Paramyosin (APZ42_025173) in Daphnia magna

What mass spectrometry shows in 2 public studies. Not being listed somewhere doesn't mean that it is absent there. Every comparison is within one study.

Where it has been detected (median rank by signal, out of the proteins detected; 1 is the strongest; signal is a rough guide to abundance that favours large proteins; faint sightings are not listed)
• whole organism — no. 12 of 2300 (1 study)
• whole body — no. 64 of 4400 (1 study)
• gut — no. 260 of 5000 (1 study)